Title: Polar metabolites in mouse liver across genotype and cysteine-free diet groups

Livers came from mice in a study of how removing single dietary amino acids, especially cysteine, drives rapid weight loss. Animals were heterozygous or knockout for a gene linked to the diet model, were fed defined amino acid diets including cysteine-free versions, and were sampled at several timepoints. Liver was homogenized in buffer, freeze-thawed, deproteinized by filtration and extracted in cold methanol. Small polar metabolites were then measured by targeted hydrophilic-interaction LC-MS.

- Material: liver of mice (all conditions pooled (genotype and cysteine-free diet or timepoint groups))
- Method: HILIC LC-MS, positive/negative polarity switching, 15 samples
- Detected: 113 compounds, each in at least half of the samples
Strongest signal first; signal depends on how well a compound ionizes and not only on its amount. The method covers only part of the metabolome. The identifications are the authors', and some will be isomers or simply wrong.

1. Nicotinamide
2. Creatine
3. Carnitine
4. Betaine
5. Hypoxanthine
6. Glutamine
7. Taurine
8. Phosphorylcholine
9. Proline
10. Citrulline
11. Lactic acid
12. Histidine
13. Malic acid
14. Cystathionine
15. Choline
16. AMP
17. Isoleucine
18. Phenylalanine
19. Alanine
20. Xanthine
21. Valine
22. Methionine
23. Inosine
24. Leucine
25. Glutamic acid
26. Tyrosine
27. Acetylcarnitine
28. Creatinine
29. Ornithine
30. Glycerol 3-phosphate
31. Ribose 1-phosphate
32. Glucose 6-phosphate
33. UMP
34. Glutathione disulfide
35. Fumaric acid
36. Pipecolic acid
37. Guanidoacetic acid
38. Citric acid
39. Aspartic acid
40. Sarcosine
41. Asparagine
42. Fructose 6-phosphate
43. Adenine
44. Pantothenic acid
45. Tryptophan
46. Serine
47. 4-Hydroxyproline
48. Glycine
49. Glutathione
50. CAR 3:0
51. N-Acetylglutamic acid
52. 3-Phosphoglyceric acid
53. Uracil
54. Lysine
55. UDP-glucose
56. Allantoin
57. N-Acetylglutamine
58. beta-Alanine
59. Sedoheptulose 7-phosphate
60. Adenosine
61. GMP
62. D-2-Hydroxyglutaric acid
63. Uridine
64. Cytidine
65. Acetoacetic acid
66. IMP
67. Threonine
68. CMP
69. Ribose 5-phosphate
70. Phosphoethanolamine
71. 5'-Methylthioadenosine
72. Hypotaurine
73. Ureidopropionic acid
74. 3-Hydroxybutyric acid
75. Phosphoenolpyruvic acid
76. 1-Methylnicotinamide
77. Kynurenine
78. N-Acetylserine
79. UDP
80. Glucose
81. S-Adenosylhomocysteine
82. Xanthosine
83. N-Acetylornithine
84. Succinic acid
85. CAR 4:0
86. ADP
87. N-Acetylalanine
88. Saccharopine
89. Guanine
90. UDP-N-acetylglucosamine
91. Pyruvic acid
92. Aminoadipic acid
93. cis-Aconitic acid
94. N-Acetylphenylalanine
95. N6-Acetyllysine
96. CAR 5:0
97. Guanosine
98. N-Acetylmethionine
99. Orotic acid
100. Carnosine
101. Adenylosuccinic acid
102. Dihydroxyacetone phosphate
103. Glyceraldehyde 3-phosphate
104. ADP-ribose
105. Phosphocreatine
106. 6-Phosphogluconic acid
107. Fructose 1,6-bisphosphate
108. N-Acetylcysteine
109. Dihydroorotic acid
110. NAD+
111. Argininosuccinic acid
112. Uric acid
113. 5-Phosphoribosylamine

The urea cycle intermediates citrulline, ornithine and argininosuccinic acid are detected, as are the betaine, choline, phosphorylcholine and sarcosine of choline and one-carbon metabolism. Cystathionine, an intermediate of the transsulfuration route that makes cysteine from methionine, ranks unusually high, and the pool includes knockout and cysteine-deprived animals. Oxidized glutathione ranks above reduced glutathione, and hypoxanthine sits well above AMP, which may partly reflect oxidation and nucleotide breakdown during the freeze-thaw homogenization.